Title: NCKAP5L (Nck-associated protein 5-like) in Homo sapiens

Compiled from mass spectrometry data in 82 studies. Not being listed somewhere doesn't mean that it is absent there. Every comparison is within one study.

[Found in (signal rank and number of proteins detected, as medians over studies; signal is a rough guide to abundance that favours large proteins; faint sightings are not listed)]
- head and neck squamous cell carcinoma tumor [rank 2500 of 9200 (1 study)]
- MDA-MB-468 cells [rank 3000 of 11000 (1 study)]
- 2-cell embryo [rank 2500 of 6100 (1 study)]
- RCC4 cells [rank 3100 of 6300 (1 study)]
- HFFF-TERT fibroblasts (Homo sapiens with human cytomegalovirus) [rank 3400 of 7300 (1 study)]
- HEK293T cells [rank 3700 of 7600 (3 studies, 3300 to 5300)]
- germinal vesicle oocytes [rank 3300 of 6000 (1 study)]
- blastocyst [rank 3300 of 5800 (1 study)]
- aortic smooth muscle cells [rank 3300 of 5300 (1 study)]
- kidney tubular epithelial cells [rank 4300 of 9200 (1 study)]
- D283 Med cells [rank 4600 of 9600 (1 study)]
- HFFF-TERT fibroblasts (Homo sapiens with Human betaherpesvirus 5) [rank 4200 of 7800 (1 study)]
- HCCLM3 cells [rank 3700 of 5800 (1 study)]
- HFFF2 cells (Homo sapiens with Human betaherpesvirus 5) [rank 4000 of 6800 (1 study)]
- Flp-In T-REx 293 cells [rank 4600 of 8300 (1 study)]
- HFFF2 cells [rank 4200 of 6700 (1 study)]
- AML cells [rank 4000 of 6000 (1 study)]
- peripheral blood leukemia cells [rank 3800 of 5500 (1 study)]
- MEL202 R625G-DEG cells [rank 4600 of 7900 (1 study)]
- HCT116 cells [rank 5400 of 11000 (1 study)]
- HEK293 cells [rank 4900 of 8800 (4 studies, 2500 to 5900)]
- 1321N1 cells [rank 5500 of 11000 (1 study)]
- BT-20 cells [rank 4900 of 8100 (1 study)]
- RC-K8 cells [rank 4800 of 7800 (1 study)]
- KCNR cells [rank 5100 of 8700 (1 study)]
- SH-SY5Y cells [rank 5300 of 9000 (4 studies, 5200 to 6400)]
- fibroblasts (Homo sapiens with Murine respirovirus) [rank 4800 of 7300 (1 study)]
- Jurkat cells [rank 5200 of 8400 (2 studies, 4900 to 5500)]
- fibroblasts [rank 4900 of 7300 (1 study)]
- SEM cells [rank 5200 of 8100 (1 study)]
- IMR-90 cells [rank 5400 of 8800 (1 study)]
- BE(2)-C cells [rank 5000 of 7400 (1 study)]
- K562 cells [rank 4800 of 6900 (3 studies, 3400 to 5500)]
- Huh7 cells [rank 6200 of 11000 (1 study)]
- cholangiocytes [rank 5200 of 7500 (1 study)]
- MAST109 cells [rank 5600 of 8700 (1 study)]
- HepG2 cells [rank 5700 of 8200 (1 study)]
- SK-MEL-28 cells [rank 6600 of 11000 (1 study)]
- PSN1 cells [rank 6000 of 8900 (1 study)]
- Mast97 cells [rank 6000 of 8700 (1 study)]
- embryoid bodies [rank 6300 of 9500 (1 study)]
- induced pluripotent stem cells [rank 6400 of 9600 (1 study)]
- HT-1080 cells [rank 6200 of 8900 (1 study)]

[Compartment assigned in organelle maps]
- nucleus (UniProt gives cytoplasm and cytoskeleton) [U2OS cells]
- centrosome [HEK293 cells]

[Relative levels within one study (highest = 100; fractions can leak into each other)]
- haematopoietic and lymphoid cancer cell lines 100, skin cancer cell lines 66, autonomic ganglia cancer cell lines 62, bone cancer cell lines 61, down to thyroid cancer cells 38
- T47D cells 100, MDA-MB-157 cells 74, BT-20 cells 74, HCC1143 cells 55, down to MCF7 cells 43

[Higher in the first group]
- gemcitabine (20 nM, 24 h) vs untreated — human A375 melanoma cells — 1.7x (n=3)
- covalent PIN1 inhibitor CL41 vs DMSO — cultured human cells — 1.5x (n=2)
- FBL knockdown vs scrambled control, 96 h — cultured human cells — 1.6x (n=3)
- hypoxia (1% O2, 1 week) vs normoxia (21% O2) — human HEK293 wild-type cells — 2.5x (n=3)
- MLN4924 (2 µM, 24 h) vs DMSO — human HEK293T cells — 3.4x (n=3)
- MLN4924 vs DMSO in complete medium — human HEK293T cells — 2.2x (n=4)
- MLN4924 vs DMSO in cysteine-free medium — human HEK293T cells — 2.5x (n=4)
- MG132 (from 2 h after infection) vs no MG132, in vaccinia virus infection at 12 h — human HFFF-TERT fibroblasts — 2x (n=3)
- elesclomol with CuCl2 vs vehicle (DMSO) — human HT-1080 fibrosarcoma cells — 1.6x (n=3)
- Ngn2-induced neurons (18 days) vs hiPSCs — human hiPSC-derived Ngn2-induced neurons vs human hiPSCs — 3x (n=2)
- day 8 vs day 0 of neuronal differentiation — H9 human embryonic stem cells differentiating into induced neurons by NGN2 induction — 1.3x (n=2)
- day 7 of neuronal induction vs undifferentiated iPSCs — human iPSC-derived cells carrying doxycycline-inducible NGN2, cultured feeder-free — 1.7x (n=3)
- day 14 of neuronal induction vs undifferentiated iPSCs — human iPSC-derived cells carrying doxycycline-inducible NGN2, cultured feeder-free — 1.6x (n=3)
- day 10 of neuronal differentiation vs undifferentiated iPSCs — human KOLF2.1J iPSCs differentiated into neurons in culture — 1.9x (n=5)
- day 14 of neuronal differentiation vs undifferentiated iPSCs — human KOLF2.1J iPSCs differentiated into neurons in culture — 2x (n=5)
- day 21 of neuronal differentiation vs undifferentiated iPSCs — human KOLF2.1J iPSCs differentiated into neurons in culture — 1.6x (n=5)
- erdafitinib-resistant vs parental — human JMSU1 bladder cancer cells — 1.8x (n=3)
- differentiation day 2 (48 h) vs proliferating myoblasts (day -1) — immortalized human KM155C25 skeletal muscle satellite cells — 1.4x (n=3)
- differentiation day 3 (72 h) vs proliferating myoblasts (day -1) — immortalized human KM155C25 skeletal muscle satellite cells — 1.8x (n=3)
- differentiation day 4 (96 h) vs proliferating myoblasts (day -1) — immortalized human KM155C25 skeletal muscle satellite cells — 2x (n=3)
- day 59 duct-like organoids vs day 13 pancreatic progenitors — pancreatic cells differentiated in vitro from human embryonic stem cell line HUES8 — 1.7x (n=3)
- β-boswellic acid (50 µM, 48 h) vs untreated — human PC-3 prostate cancer cells — 1.5x (n=3)
- temozolomide for 6 days vs untreated — human U251 glioblastoma cells under continuous temozolomide treatment — 2.7x (n=5)
- temozolomide for 10 days vs untreated — human U251 glioblastoma cells under continuous temozolomide treatment — 2.5x (n=5)

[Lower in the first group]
- gemcitabine plus JNK-IN-8 vs gemcitabine alone — human A375 melanoma cells — 1.7x (n=3)
- diclofenac plus interleukin-6 vs interleukin-6 alone — human HepG2 hepatoma cells — 3.1x (n=3)
- vaccinia virus vs mock, both with AraC for 6 h — human HFFF-TERT fibroblasts — 1.4x (n=3)
- Torin2 (24 h) vs DMSO — human HMC3 microglial cells — 1.5x (n=3)
- Inflachromene (5 days) vs untreated — proliferative early-passage human IMR90 lung fibroblasts — 2.3x (n=3)
- JNJ-64619178 plus indisulam (96 h) vs DMSO — human PSN1 pancreatic cancer cells — 1.5x (n=8)

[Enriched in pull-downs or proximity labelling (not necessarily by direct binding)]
- HA-EDEM2 pull-down vs empty vector pull-down — anti-HA pull-downs from human A375 melanoma cells — 7x (n=3)
- SH-SZT2 pull-down (starved) vs SH-GFP pull-down — anti-Strep pull-downs from human HEK293 Flp-In T-REx cells inducibly expressing SH-tagged bait — quantified only in SZT2 starved (n=6)
- APEX2-ULK1 vs APEX2 alone, both with non-targeting siRNA — APEX2 proximity-labelling streptavidin pull-downs from human HEK293 Flp-In T-REx cells — 4.9x (n=3)
- TYK2-TurboID vs TurboID-GFP-NES, no IFN-α2 — streptavidin pull-downs of biotinylated proteins from human MRC-5/hTERT lung fibroblasts expressing TurboID fusions — quantified only in TYK2 0 min (n=3)
- TYK2-TurboID vs TurboID-GFP-NES, both with IFN-α2 for 20 min — streptavidin pull-downs of biotinylated proteins from human MRC-5/hTERT lung fibroblasts expressing TurboID fusions — quantified only in TYK2 20 min (n=3)
- 673A-MA probe pull-down vs DMSO no-probe control — streptavidin pull-downs from human cells with doxycycline-induced NRAS Q61R expression after 14 days of senescence induction — quantified only in 673A-MA probe (n=4)
- APEX2-ULK1 wild type vs APEX2 alone, both tethered to mitochondria — APEX2 proximity-labelling streptavidin pull-downs from human U2OS Flp-In T-REx cells expressing mitochondria-anchored FRB-FIS1 — 4.5x (n=3)
- APEX2-ULK1-K46I vs APEX2 alone, both tethered to mitochondria — APEX2 proximity-labelling streptavidin pull-downs from human U2OS Flp-In T-REx cells expressing mitochondria-anchored FRB-FIS1 — 4.1x (n=3)

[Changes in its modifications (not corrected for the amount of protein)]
- S1117 phosphorylation (Q9HCH0): 10% serum (10 min) vs untreated — human cardiac myocytes (HCM) in culture — 39x lower (n=4)
- S1194 phosphorylation (Q9HCH0): 10% serum (10 min) vs untreated — human cardiac myocytes (HCM) in culture — 2.2x lower (n=4)
- S1280 phosphorylation (Q9HCH0): 10% serum (10 min) vs untreated — human cardiac myocytes (HCM) in culture — 3.2x lower (n=4)
- S1295 phosphorylation (Q9HCH0): bFGF (50 ng/ml, 5 min) vs PBS, both with DMSO pretreatment — human D425 medulloblastoma cells — 1.5x higher (n=3)
- S1295 phosphorylation (Q9HCH0): bFGF (50 ng/ml, 5 min) vs PBS, both with Prostetin pretreatment — human D425 medulloblastoma cells — 1.7x higher (n=3)
- S1295 phosphorylation (Q9HCH0): DYRK1A(WT)-SFB overexpression vs parental — human RPE-1 retinal pigment epithelial cells — 2.4x higher (n=4)
- S1295 phosphorylation (Q9HCH0): kinase-dead DYRK1A(K188R)-SFB vs wild-type DYRK1A-SFB overexpression — human RPE-1 retinal pigment epithelial cells — 2.1x lower (n=4)
- S440 phosphorylation (Q9HCH0): 10% serum (10 min) vs untreated — human BT-474 cells — 2x higher (n=4)
- S440 phosphorylation (Q9HCH0): 10% serum (10 min) vs untreated — human ML-1 cells — 1.6x lower (n=4)
- S440 phosphorylation (Q9HCH0): trametinib (1 µM, 2 h) vs DMSO — human WM239a melanoma cells stably expressing BRAF V600E — 3.3x lower (n=4)
- S451 phosphorylation (Q9HCH0): glucagon vs vehicle — human hepatocellular carcinoma cells, phosphopeptide-enriched — 2.1x lower (n=4)
- S451 phosphorylation (Q9HCH0): 10% serum (10 min) vs untreated — human ML-1 cells — 11x lower (n=4)
- S477 phosphorylation (Q9HCH0): CT45 siRNA vs control siRNA, untreated — human 59M ovarian cancer cells — 1.9x lower (n=4)
- S477 phosphorylation (Q9HCH0): HBSS starvation (1 h) vs fed DMEM — human A549 cells — 1.9x lower (n=6)
- S477 phosphorylation (Q9HCH0): 30 min anti-IgM stimulation vs unstimulated, both with DMSO solvent — human BL-2 Burkitt lymphoma cells — 1.4x higher (n=2)
- S477 phosphorylation (Q9HCH0): 10% serum (10 min) vs untreated — human HaCaT cells — 7x lower (n=4)
- S477 phosphorylation (Q9HCH0): 10% serum (10 min) vs untreated — human ML-1 cells — 3.9x lower (n=4)
- S477 phosphorylation (Q9HCH0): DYRK1A(WT)-SFB overexpression vs parental — human RPE-1 retinal pigment epithelial cells — 1.3x higher (n=4)
- S477 phosphorylation (Q9HCH0): kinase-dead DYRK1A(K188R)-SFB vs wild-type DYRK1A-SFB overexpression — human RPE-1 retinal pigment epithelial cells — 1.4x lower (n=4)
- S493 phosphorylation (Q9HCH0): 30 min anti-IgM stimulation vs unstimulated, both with DMSO solvent — human BL-2 Burkitt lymphoma cells — 1.5x lower (n=2)
- S493 phosphorylation (Q9HCH0): 10% serum (10 min) vs untreated — human BT-474 cells — 1.6x lower (n=4)
- S493 phosphorylation (Q9HCH0): 10% serum (10 min) vs untreated — human cardiac myocytes (HCM) in culture — 5.2x lower (n=4)
- S493 phosphorylation (Q9HCH0): 10% serum (10 min) vs untreated — human HaCaT cells — 3.3x lower (n=4)
- S493 phosphorylation (Q9HCH0): 10% serum (10 min) vs untreated — human ML-1 cells — 2.7x lower (n=4)
- S493 phosphorylation (Q9HCH0): DYRK1A(WT)-SFB overexpression vs parental — human RPE-1 retinal pigment epithelial cells — 2.2x higher (n=4)
- S493 phosphorylation (Q9HCH0): kinase-dead DYRK1A(K188R)-SFB vs wild-type DYRK1A-SFB overexpression — human RPE-1 retinal pigment epithelial cells — 2.1x lower (n=4)
- S496 phosphorylation (Q9HCH0): MRTX1257 (72 h) vs DMSO — human NCI-H358 lung cancer cells — 2x higher (n=4)
- S498 phosphorylation (Q9HCH0): HBSS starvation (1 h) vs fed DMEM — human A549 cells — 1.6x lower (n=6)
- S498 phosphorylation (Q9HCH0): MRTX1257 (72 h) vs DMSO — human NCI-H358 lung cancer cells — 1.6x higher (n=4)
- S498 phosphorylation (Q9HCH0): monkeypox virus infection (24 h) vs mock — human foreskin fibroblast HFF-1 cells — 2.3x lower (n=5)
- S498 phosphorylation (Q9HCH0): 10% serum (10 min) vs untreated — human ML-1 cells — 2.2x lower (n=4)
- S498 phosphorylation (Q9HCH0): differentiated adipocytes (solvent) vs preadipocytes — differentiated human SGBS adipocytes at day 12 vs human SGBS preadipocytes — 2.1x higher (n=4)
- S571 phosphorylation (Q9HCH0): 10% serum (10 min) vs untreated — human cardiac myocytes (HCM) in culture — 17x lower (n=4)
- S571 phosphorylation (Q9HCH0): 10% serum (10 min) vs untreated — human ML-1 cells — 2.4x lower (n=4)
- S571 phosphorylation (Q9HCH0): trametinib (1 µM, 2 h) vs DMSO — human WM239a melanoma cells stably expressing BRAF V600E — 3.6x higher (n=4)
- S577 phosphorylation (Q9HCH0): 10% serum (10 min) vs untreated — human cardiac myocytes (HCM) in culture — 24x lower (n=4)
- S577 phosphorylation (Q9HCH0): SCF (8 min) vs untreated — human skin-derived mast cells cultured from skin — quantified only in SCF 8 min (n=3)
- S577 phosphorylation (Q9HCH0): SCF (30 min) vs untreated — human skin-derived mast cells cultured from skin — quantified only in SCF 30 min (n=3)
- S577 phosphorylation (Q9HCH0): SCF (8 min) vs untreated — human skin-derived mast cells cultured from foreskin tissue — quantified only in SCF 8 min (n=3)
- S577 phosphorylation (Q9HCH0): SCF (30 min) vs untreated — human skin-derived mast cells cultured from foreskin tissue — quantified only in SCF 30 min (n=3)
- S630 phosphorylation (Q9HCH0): MRTX1257 (72 h) vs DMSO — human NCI-H358 lung cancer cells — 1.8x higher (n=4)
- S630 phosphorylation (Q9HCH0): DYRK1B-SFB overexpression (doxycycline, 36 h) vs DYRK1B control line — human RPE1 epithelial cells — 1.7x higher (n=2)
- S630 phosphorylation (Q9HCH0): 1 day vs 0 min of differentiation — human pluripotent stem cells differentiating into cerebral organoids — 1.3x lower (n=4)
- S735 phosphorylation (Q9HCH0): 10% serum (10 min) vs untreated — human cardiac myocytes (HCM) in culture — 1.7x lower (n=4)
- S735 phosphorylation (Q9HCH0): 10% serum (10 min) vs untreated — human DLD-1 cells — 5.2x lower (n=4)
- S767 phosphorylation (Q9HCH0): 10% serum (10 min) vs untreated — human BT-474 cells — 3.3x higher (n=4)
- S767 phosphorylation (Q9HCH0): 10% serum (10 min) vs untreated — human cardiac myocytes (HCM) in culture — 3.6x higher (n=4)
- S767 phosphorylation (Q9HCH0): 10% serum (10 min) vs untreated — human DLD-1 cells — 7.4x higher (n=4)
- S767 phosphorylation (Q9HCH0): PIM3 overexpression vs control — human liver cancer cells — 1.7x lower (n=3)
- S767 phosphorylation (Q9HCH0): 10% serum (10 min) vs untreated — human ML-1 cells — 2.6x higher (n=4)
- S767 phosphorylation (Q9HCH0): USP7 inhibitor (2 h) vs untreated — human retinal pigment epithelial cells — 2.2x higher (n=3)
- S767 phosphorylation (Q9HCH0): USP7 inhibitor (4 h) vs untreated — human retinal pigment epithelial cells — 2.1x higher (n=2)
- S767 phosphorylation (Q9HCH0): okadaic acid vs untreated — human retinal pigment epithelial cells — 1.6x higher (n=3)
- S810 phosphorylation (Q9HCH0): vvDD-IL2 vaccinia virus infection vs mock — human PANC-1 pancreatic carcinoma cells — 1.8x lower (n=4)
- T1282 phosphorylation (Q9HCH0): 10% serum (10 min) vs untreated — human BT-474 cells — 7.1x higher (n=4)
- T1293 phosphorylation (Q9HCH0): 30 min anti-IgM stimulation vs unstimulated, both with DMSO solvent — human BL-2 Burkitt lymphoma cells — 3.1x higher (n=2)
- Y584 phosphorylation (Q9HCH0): 10% serum (10 min) vs untreated — human cardiac myocytes (HCM) in culture — 28x lower (n=4)
- Y584 phosphorylation (Q9HCH0): 10% serum (10 min) vs untreated — human HepG2 cells — 2.6x higher (n=4)